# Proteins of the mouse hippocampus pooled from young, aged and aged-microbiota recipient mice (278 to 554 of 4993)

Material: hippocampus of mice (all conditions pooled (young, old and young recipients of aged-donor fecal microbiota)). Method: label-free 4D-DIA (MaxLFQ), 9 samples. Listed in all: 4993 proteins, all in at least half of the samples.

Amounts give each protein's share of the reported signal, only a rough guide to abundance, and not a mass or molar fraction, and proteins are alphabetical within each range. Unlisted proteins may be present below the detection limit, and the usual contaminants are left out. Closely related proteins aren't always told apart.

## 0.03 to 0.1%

| gene | protein name |
| --- | --- |
| Abi1 | Abl interactor 1 |
| Abi2 | Abl interactor 2 |
| Acot13 | Acyl-coenzyme A thioesterase 13 |
| Actn2 | Alpha-actinin-2 |
| Actr3b | Actin-related protein 3B |
| Adam22 | Disintegrin and metalloproteinase domain-containing protein 22 |
| Ahcyl1 | S-adenosylhomocysteine hydrolase-like protein 1 |
| Aifm1 | Apoptosis-inducing factor 1, mitochondrial |
| Akr1b1 | Aldo-keto reductase family 1 member B1 |
| Aldh18a1 | Delta-1-pyrroline-5-carboxylate synthase |
| Aldh5a1 | Succinate-semialdehyde dehydrogenase, mitochondrial |
| Ap2b1 | AP-2 complex subunit beta |
| Arhgef7 | Rho guanine nucleotide exchange factor 7 |
| Arl8a | ADP-ribosylation factor-like protein 8A |
| Arpc5l | Actin-related protein 2/3 complex subunit 5-like protein |
| Asrgl1 | Isoaspartyl peptidase/L-asparaginase |
| Atp1b2 | Sodium/potassium-transporting ATPase subunit beta-2 |
| Atp2a2 | Sarcoplasmic/endoplasmic reticulum calcium ATPase 2 |
| Atp2b2 | Plasma membrane calcium-transporting ATPase 2 |
| Atp5mg | ATP synthase F(0) complex subunit g, mitochondrial |
| Atp6v1f | V-type proton ATPase subunit F |
| Atp6v1h | V-type proton ATPase subunit H |
| Baiap2 | BAR/IMD domain-containing adapter protein 2 |
| Bdh1 | D-beta-hydroxybutyrate dehydrogenase, mitochondrial |
| Bin1 | Myc box-dependent-interacting protein 1 |
| Bsg | Basigin |
| Ca2 | Carbonic anhydrase 2 |
| Cadm4 | Cell adhesion molecule 4 |
| Calb1 | Calbindin |
| Cand1 | Cullin-associated NEDD8-dissociated protein 1 |
| Canx | Calnexin |
| Cct2 | T-complex protein 1 subunit beta |
| Cct8 | T-complex protein 1 subunit theta |
| Cdc42 | Cell division control protein 42 homolog |
| Cdk5 | Cyclin-dependent kinase 5 |
| Cisd1 | CDGSH iron-sulfur domain-containing protein 1 |
| Cldn11 | Claudin-11 |
| Cotl1 | Coactosin-like protein |
| Cox4i1 | Cytochrome c oxidase subunit 4 isoform 1, mitochondrial |
| Cplx1 | Complexin-1 |
| Cpne6 | Copine-6 |
| Ctsb | Cathepsin B |
| Ctsd | Cathepsin D |
| Cyfip2 | Cytoplasmic FMR1-interacting protein 2 |
| Cyrib | CYFIP-related Rac1 interactor B |
| Dbn1 | Drebrin |
| Ddah1 | N(G),N(G)-dimethylarginine dimethylaminohydrolase 1 |
| Ddx17 | Probable ATP-dependent RNA helicase DDX17 |
| Ddx39b | Spliceosome RNA helicase Ddx39b |
| Dlg2 | Disks large homolog 2 |
| Dmtn | Dematin |
| Dmxl2 | DmX-like protein 2 |
| Dnm1l | Dynamin-1-like protein |
| Dpysl3 | Dihydropyrimidinase-related protein 3 |
| Dpysl4 | Dihydropyrimidinase-related protein 4 |
| Dstn | Destrin |
| Eef1g | Elongation factor 1-gamma |
| Eef2 | Elongation factor 2 |
| Ehd3 | EH domain-containing protein 3 |
| Eif4a1 | Eukaryotic initiation factor 4A-I |
| Eif4a2 | Eukaryotic initiation factor 4A-II |
| Ermn | Ermin |
| Gda | Guanine deaminase |
| Gdi2 | Rab GDP dissociation inhibitor beta |
| Glo1 | Lactoylglutathione lyase |
| Gnaz | Guanine nucleotide-binding protein G(z) subunit alpha |
| Gpm6b | Neuronal membrane glycoprotein M6-b |
| Gprin1 | G protein-regulated inducer of neurite outgrowth 1 |
| Gria1 | Glutamate receptor 1 |
| Gsk3b | Glycogen synthase kinase-3 beta |
| H1-3 | Histone H1.3 |
| H1-4 | Histone H1.4 |
| Hapln1 | Hyaluronan and proteoglycan link protein 1 |
| Hip1r | Huntingtin-interacting protein 1-related protein |
| Hnrnpa1 | Heterogeneous nuclear ribonucleoprotein A1 |
| Hpcal4 | Hippocalcin-like protein 4 |
| Hprt1 | Hypoxanthine-guanine phosphoribosyltransferase |
| Hras | GTPase HRas |
| Hspa4l | Heat shock 70 kDa protein 4L |
| Hspe1 | 10 kDa heat shock protein, mitochondrial |
| Icam5 | Intercellular adhesion molecule 5 |
| Igsf8 | Immunoglobulin superfamily member 8 |
| Immt | MICOS complex subunit Mic60 |
| Impa1 | Inositol monophosphatase 1 |
| Itpka | Inositol-trisphosphate 3-kinase A |
| Lactb | Serine beta-lactamase-like protein LACTB, mitochondrial |
| Lgalsl | Galectin-related protein |
| Lgi1 | Leucine-rich glioma-inactivated protein 1 |
| Ly6h | Lymphocyte antigen 6H |
| Lyplal1 | Lysophospholipase-like protein 1 |
| Mag | Myelin-associated glycoprotein |
| Map2k1 | Dual specificity mitogen-activated protein kinase kinase 1 |
| Map2k4 | Dual specificity mitogen-activated protein kinase kinase 4 |
| Mapk1 | Mitogen-activated protein kinase 1 |
| Mapre3 | Microtubule-associated protein RP/EB family member 3 |
| Marcks | Myristoylated alanine-rich C-kinase substrate |
| Matr3 | Matrin-3 |
| Mpp2 | MAGUK p55 subfamily member 2 |
| Myh10 | Myosin-10 |
| Myl6 | Myosin light polypeptide 6 |
| Myl6b | Myosin light chain 6B |
| Myl9 | Myosin regulatory light polypeptide 9 |
| Napg | Gamma-soluble NSF attachment protein |
| Nars1 | Asparagine--tRNA ligase, cytoplasmic |
| Ncan | Neurocan core protein |
| Ndufb5 | NADH dehydrogenase [ubiquinone] 1 beta subcomplex subunit 5, mitochondrial |
| Ndufb9 | NADH dehydrogenase [ubiquinone] 1 beta subcomplex subunit 9 |
| Ndufs8 | NADH dehydrogenase [ubiquinone] iron-sulfur protein 8, mitochondrial |
| Ndufv2 | NADH dehydrogenase [ubiquinone] flavoprotein 2, mitochondrial |
| Nedd8 | Ubiquitin-like protein NEDD8 |
| Nefh | Neurofilament heavy polypeptide |
| Nfasc | Neurofascin |
| Nherf1 | Na(+)/H(+) exchange regulatory cofactor NHE-RF1 |
| Nipsnap2 | Protein NipSnap homolog 2 |
| Npepps | Puromycin-sensitive aminopeptidase |
| Nptn | Neuroplastin |
| Oxct1 | Succinyl-CoA:3-ketoacid coenzyme A transferase 1, mitochondrial |
| Pabpc1 | Polyadenylate-binding protein 1 |
| Pafah1b1 | Platelet-activating factor acetylhydrolase IB subunit beta |
| Pak1 | Serine/threonine-protein kinase PAK 1 |
| Pcbp2 | Poly(rC)-binding protein 2 |
| Pcmt1 | Protein-L-isoaspartate(D-aspartate) O-methyltransferase |
| Pdxk | Pyridoxal kinase |
| Pea15 | Astrocytic phosphoprotein PEA-15 |
| Pgm2l1 | Glucose 1,6-bisphosphate synthase |
| Pgrmc1 | Membrane-associated progesterone receptor component 1 |
| Phf24 | PHD finger protein 24 |
| Phgdh | D-3-phosphoglycerate dehydrogenase |
| Plcb1 | 1-phosphatidylinositol 4,5-bisphosphate phosphodiesterase beta-1 |
| Plec | Plectin |
| Plpp3 | Phospholipid phosphatase 3 |
| Ppp1cb | Serine/threonine-protein phosphatase PP1-beta catalytic subunit |
| Ppp2r2a | Serine/threonine-protein phosphatase 2A 55 kDa regulatory subunit B alpha isoform |
| Ppp3cb | Serine/threonine-protein phosphatase 2B catalytic subunit beta isoform |
| Praf2 | PRA1 family protein 2 |
| Prdx2 | Peroxiredoxin-2 |
| Prkca | Protein kinase C alpha type |
| Prkcb | Protein kinase C beta type |
| Prnp | Major prion protein |
| Psap | Prosaposin |
| Ptges3 | Prostaglandin E synthase 3 |
| Pura | Transcriptional activator protein Pur-alpha |
| Qdpr | Dihydropteridine reductase |
| Rab14 | Ras-related protein Rab-14 |
| Rab2a | Ras-related protein Rab-2A |
| Rab5a | Ras-related protein Rab-5A |
| Rab5b | Ras-related protein Rab-5B |
| Ralgapa1 | Ral GTPase-activating protein subunit alpha-1 |
| Rap1gds1 | Rap1 GTPase-GDP dissociation stimulator 1 |
| Rbmxl1/Rbmx | RNA binding motif protein, X-linked-like-1 |
| Rida | 2-iminobutanoate/2-iminopropanoate deaminase |
| Rpl30 | Large ribosomal subunit protein eL30 |
| Rplp2 | Large ribosomal subunit protein P2 |
| Rps16 | Small ribosomal subunit protein uS9 |
| Rps18 | Small ribosomal subunit protein uS13 |
| Rps21 | Small ribosomal subunit protein eS21 |
| Rps25 | Small ribosomal subunit protein eS25 |
| Rps3 | Small ribosomal subunit protein uS3 |
| Rps4x | Small ribosomal subunit protein eS4 |
| Rpsa | Small ribosomal subunit protein uS2 |
| Rtn4 | Reticulon-4 |
| Scamp5 | Secretory carrier-associated membrane protein 5 |
| Scrn1 | Secernin-1 |
| Sdhb | Succinate dehydrogenase [ubiquinone] iron-sulfur subunit, mitochondrial |
| Septin11 | Septin-11 |
| Septin3 | Neuronal-specific septin-3 |
| Septin7 | Septin-7 |
| Serpina1d | Alpha-1-antitrypsin 1-4 |
| Set | Protein SET |
| Sirt2 | NAD-dependent protein deacetylase sirtuin-2 |
| Slc25a11 | Mitochondrial 2-oxoglutarate/malate carrier protein |
| Slc25a12 | Electrogenic aspartate/glutamate antiporter SLC25A12, mitochondrial |
| Slc8a2 | Sodium/calcium exchanger 2 |
| Snap91 | Clathrin coat assembly protein AP180 |
| Snrpb2 | U2 small nuclear ribonucleoprotein B'' |
| Sod2 | Superoxide dismutase [Mn], mitochondrial |
| Stip1 | Stress-induced-phosphoprotein 1 |
| Stk38l | Serine/threonine-protein kinase 38-like |
| Stmn1 | Stathmin |
| Stx1a | Syntaxin-1A |
| Sumo2 | Small ubiquitin-related modifier 2 |
| Sv2b | Synaptic vesicle glycoprotein 2B |
| Syngap1 | Ras/Rap GTPase-activating protein SynGAP |
| Synj1 | Synaptojanin-1 |
| Synpr | Synaptoporin |
| Tagln3 | Transgelin-3 |
| Taldo1 | Transaldolase |
| Tecr | Very-long-chain enoyl-CoA reductase |
| Txnl1 | Thioredoxin-like protein 1 |
| Uba1 | Ubiquitin-like modifier-activating enzyme 1 |
| Ube2d2b | Ubiquitin-conjugating enzyme E2 D2B |
| Ube2l3 | Ubiquitin-conjugating enzyme E2 L3 |
| Ube2n | Ubiquitin-conjugating enzyme E2 N |
| Uqcrh | Cytochrome b-c1 complex subunit 6, mitochondrial |
| Vapa | Vesicle-associated membrane protein-associated protein A |
| Vps35 | Vacuolar protein sorting-associated protein 35 |
| Wasf1 | Actin-binding protein WASF1 |
| Wdfy3 | WD repeat and FYVE domain-containing protein 3 |
| Wipf3 | WAS/WASL-interacting protein family member 3 |

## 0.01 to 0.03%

| symbol | name |
| --- | --- |
| Acadl | Long-chain specific acyl-CoA dehydrogenase, mitochondrial |
| Acot2 | Acyl-coenzyme A thioesterase 2, mitochondrial |
| Add3 | Gamma-adducin |
| Alcam | CD166 antigen |
| Aldh2 | Aldehyde dehydrogenase, mitochondrial |
| Apoe | Apolipoprotein E |
| Arl8b | ADP-ribosylation factor-like protein 8B |
| Arpc3 | Actin-related protein 2/3 complex subunit 3 |
| Atp6v1g2 | V-type proton ATPase subunit G 2 |
| Atp8a1 | Phospholipid-transporting ATPase IA |
| Bsn | Protein bassoon |
| Cadm1 | Cell adhesion molecule 1 |
| Carhsp1 | Calcium-regulated heat stable protein 1 |
| Cdipt | CDP-diacylglycerol--inositol 3-phosphatidyltransferase |
| Chchd3 | MICOS complex subunit Mic19 |
| Cops4 | COP9 signalosome complex subunit 4 |
| Csrp1 | Cysteine and glycine-rich protein 1 |
| Dync1li1 | Cytoplasmic dynein 1 light intermediate chain 1 |
| Eef1a2 | Elongation factor 1-alpha 2 |
| Efhd2 | EF-hand domain-containing protein D2 |
| Epb41l3 | Band 4.1-like protein 3 |
| Erc2 | ERC protein 2 |
| Etfa | Electron transfer flavoprotein subunit alpha, mitochondrial |
| Fbxo2 | F-box only protein 2 |
| Flot1 | Flotillin-1 |
| Gdap1 | Ganglioside-induced differentiation-associated protein 1 |
| Glod4 | Glyoxalase domain-containing protein 4 |
| Gls | Glutaminase kidney isoform, mitochondrial |
| Gnl1 | Guanine nucleotide-binding protein-like 1 |
| Gpd1 | Glycerol-3-phosphate dehydrogenase [NAD(+)], cytoplasmic |
| Gphn | Gephyrin |
| Gria2 | Glutamate receptor 2 |
| Gstp1 | Glutathione S-transferase P 1 |
| Hid1 | Protein HID1 |
| Hnrnpu | Heterogeneous nuclear ribonucleoprotein U |
| Idh3g | Isocitrate dehydrogenase [NAD] subunit gamma 1, mitochondrial |
| Kiaa0513 | Uncharacterized protein KIAA0513 |
| Kif2a | Kinesin-like protein KIF2A |
| Map4 | Microtubule-associated protein 4 |
| Msn | Moesin |
| Myadm | Myeloid-associated differentiation marker |
| Myl12b | Myosin regulatory light chain 12B |
| Nckap1 | Nck-associated protein 1 |
| Ndufa5 | NADH dehydrogenase [ubiquinone] 1 alpha subcomplex subunit 5 |
| Ndufb10 | NADH dehydrogenase [ubiquinone] 1 beta subcomplex subunit 10 |
| Ndufc2 | NADH dehydrogenase [ubiquinone] 1 subunit C2 |
| Ndufs4 | NADH dehydrogenase [ubiquinone] iron-sulfur protein 4, mitochondrial |
| Ndufs7 | NADH dehydrogenase [ubiquinone] iron-sulfur protein 7, mitochondrial |
| Nrgn | Neurogranin |
| Numbl | Numb-like protein |
| Opa1 | Dynamin-like GTPase OPA1, mitochondrial |
| Pcbp1 | Poly(rC)-binding protein 1 |
| Pdia3 | Protein disulfide-isomerase A3 |
| Pfkm | ATP-dependent 6-phosphofructokinase, muscle type |
| Pfkp | ATP-dependent 6-phosphofructokinase, platelet type |
| Phb1 | Prohibitin 1 |
| Pip4k2a | Phosphatidylinositol 5-phosphate 4-kinase type-2 alpha |
| Ppib | Peptidyl-prolyl cis-trans isomerase B |
| Prkacb | cAMP-dependent protein kinase catalytic subunit beta |
| Psat1 | Phosphoserine aminotransferase |
| Psma7 | Proteasome subunit alpha type-7 |
| Psmb6 | Proteasome subunit beta type-6 |
| Rack1 | Small ribosomal subunit protein RACK1 |
| Rap2b | Ras-related protein Rap-2b |
| Rpl17 | Large ribosomal subunit protein uL22 |
| Rps2 | Small ribosomal subunit protein uS5 |
| Rtn1 | Reticulon-1 |
| Septin8 | Septin-8 |
| Sfpq | Splicing factor, proline- and glutamine-rich |
| Sfxn5 | Sideroflexin-5 |
| Slc32a1 | Vesicular inhibitory amino acid transporter |
| Slc8a1 | Sodium/calcium exchanger 1 |
| Srcin1 | SRC kinase signaling inhibitor 1 |
| Srm | Spermidine synthase |
| Tkt | Transketolase |
| Tom1l2 | TOM1-like protein 2 |
| Ubqln2 | Ubiquilin-2 |
| Uqcrfs1 | Cytochrome b-c1 complex subunit Rieske, mitochondrial |